**Plasma proteome of resilient versus susceptible chickens 48 hours after H7N1 avian influenza infection**

Broiler chickens inoculated with H7N1 highly pathogenic avian influenza virus were classed as resilient if they showed no clinical signs, lesions, tissue viral antigen or mortality, and as susceptible otherwise. Plasma taken 48 hours after inoculation, when susceptible birds were starting to die, was compared between the two outcomes using pooled samples from several birds each.

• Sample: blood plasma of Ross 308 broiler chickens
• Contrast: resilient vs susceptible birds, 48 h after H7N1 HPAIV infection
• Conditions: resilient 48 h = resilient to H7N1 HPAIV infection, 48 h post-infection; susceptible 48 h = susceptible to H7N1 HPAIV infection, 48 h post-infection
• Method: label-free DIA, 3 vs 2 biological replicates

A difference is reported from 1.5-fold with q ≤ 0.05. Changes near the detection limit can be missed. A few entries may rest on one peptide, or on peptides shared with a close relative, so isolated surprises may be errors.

Of 581 proteins tested, 7 were higher and 56 lower in “resilient 48 h” than in “susceptible 48 h”.

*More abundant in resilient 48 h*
• TNX – Tenascin XB: 5.5-fold, 3/3 agree, q=0.01
• LOC100857333 – LRRCT domain-containing protein: 3.6-fold, 3/3 agree, q=0.01
• CD109 – CD109 molecule: 2.9-fold, 3/3 agree, q=0.04
• COL1A1 – Collagen alpha-1(I) chain: 2.6-fold, 3/3 agree, q=0.04
• LOC101750889 – LRRCT domain-containing protein: 2.3-fold, 3/3 agree, q=0.04
• OGN – Mimecan: 2.1-fold, 3/3 agree, q=0.04
• COMP – Cartilage oligomeric matrix protein: 2-fold, 3/3 agree, q=0.04

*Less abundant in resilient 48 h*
• PSAP – Prosaposin: 13-fold, 3/3 agree, q=0.01
• CATHL2 – Cathelicidin-2: 13-fold, 2/2 agree, q=0.04
• FBP1 – Fructose-1,6-bisphosphatase 1: 11-fold, 3/3 agree, q=0.01
• MIM1 – Myeloid protein 1: 9-fold, 3/3 agree, q=0.01
• PGM2 – Phosphoglucomutase 2: 7.6-fold, 2/2 agree, q=0.04
• SAA – Serum amyloid A protein: 7.3-fold, 3/3 agree, q=0.04
• PRDX6 – Peroxiredoxin-6: 6.3-fold, 3/3 agree, q=0.01
• SAR1A – GTP-binding protein SAR1b: 5.7-fold, 2/2 agree, q=0.04
• CTSB – Cathepsin B: 5.5-fold, 3/3 agree, q=0.04
• PGK2 – Phosphoglycerate kinase: 5.3-fold, 3/3 agree, q=0.02
• HSP90AA1 – Heat shock protein HSP 90-alpha: 5.1-fold, 3/3 agree, q=0.01
• LYZ – Lysozyme C: 4.9-fold, 3/3 agree, q=0.04
• ATIC – Bifunctional purine biosynthesis protein ATIC: 4.9-fold, 3/3 agree, q=0.01
• ISG12(2) – Interferon alpha inducible protein 6: 4.5-fold, 2/2 agree, q=0.04
• SOD1 – superoxide dismutase: 4.5-fold, 3/3 agree, q=0.02
• ARF4 – ADP-ribosylation factor 4: 4.1-fold, 2/2 agree, q=0.04
• RPLP2 – Large ribosomal subunit protein P2: 3.9-fold, 3/3 agree, q=0.04
• CTSD – Cathepsin D: 3.9-fold, 3/3 agree, q=0.04
• LOC107050717 – Calumenin: 3.9-fold, 3/3 agree, q=0.04
• GCLC – Glutamate--cysteine ligase: 3.6-fold, 3/3 agree, q=0.04
• LCP1 – Lymphocyte cytosolic protein 1: 3.4-fold, 3/3 agree, q=0.03
• FTH – Ferritin heavy chain: 3.3-fold, 3/3 agree, q=0.02
• IMPA1 – Inositol-1-monophosphatase: 3.2-fold, 3/3 agree, q=0.04
• RPLP1 – Large ribosomal subunit protein P1: 3.2-fold, 3/3 agree, q=0.04
• TKTL1 – Transketolase: 3.1-fold, 3/3 agree, q=0.04
• CAPZA1/CAPZA2 – F-actin-capping protein subunit alpha-1: 3-fold, 3/3 agree, q=0.04
• ACAT2 – acetyl-CoA C-acetyltransferase: 3-fold, 3/3 agree, q=0.04
• MIF – Macrophage migration inhibitory factor: 2.8-fold, 3/3 agree, q=0.04
• PSME1 – Proteasome activator complex subunit 1: 2.5-fold, 3/3 agree, q=0.04
• MAN1A1 – alpha-1,2-Mannosidase: 2.2-fold, 3/3 agree, q=0.04

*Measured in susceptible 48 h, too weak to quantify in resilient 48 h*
• FABP1 – Fatty acid-binding protein, liver: 2/2 replicates
• ADH1 – Alcohol dehydrogenase 1: 2/2 replicates
• GNS – N-acetylglucosamine-6-sulfatase: 2/2 replicates
• ASS1 – Argininosuccinate synthase: 2/2 replicates
• RIDA – Reactive intermediate imine deaminase A homolog: 2/2 replicates
• GPD1L2 – Glycerol-3-phosphate dehydrogenase: 2/2 replicates
• LMAN1L – Lectin, mannose binding 1 like: 2/2 replicates
• ST6GAL1 – Beta-galactoside alpha-2,6-sialyltransferase 1: 2/2 replicates
• DBI – Acyl-CoA-binding protein: 2/2 replicates
• CTSC – Dipeptidyl peptidase 1: 2/2 replicates
• Q08393 – Glutathione S-transferase: 2/2 replicates
• SULT6B1L – Sulfotransferase: 2/2 replicates
• PTMS – Uncharacterized protein: 2/2 replicates
• FAH – Fumarylacetoacetase: 2/2 replicates
• PCBD1 – Pterin-4-alpha-carbinolamine dehydratase: 2/2 replicates
• LOC415661 – C-factor: 2/2 replicates
• ALDH9A1 – 4-trimethylaminobutyraldehyde dehydrogenase: 2/2 replicates
• PLOD1 – Procollagen-lysine,2-oxoglutarate 5-dioxygenase 1: 2/2 replicates
• AHCY – Adenosylhomocysteinase: 2/2 replicates
• HNMT – Histamine N-methyltransferase: 2/2 replicates
• C11orf54 – C11orf54 homolog: 2/2 replicates
• SDC4 – Syndecan-4: 2/2 replicates
• ME1 – Malic enzyme: 2/2 replicates
• ACLY – ATP-citrate synthase: 2/2 replicates
• RPLP0 – Large ribosomal subunit protein uL10: 2/2 replicates
• MDH2 – Malate dehydrogenase: 2/2 replicates

Most differences reflect proteins that are higher in the plasma of susceptible birds. Those include cathelicidin-2, lysozyme, myeloid protein 1 and cathepsins from granulocytes and macrophages, serum amyloid A, and cytosolic enzymes. Liver-type proteins such as fatty acid-binding protein 1, alcohol dehydrogenase 1 and argininosuccinate synthase were not detected in resilient plasma, consistent with leakage from damaged tissue in severely affected birds rather than a resilience mechanism.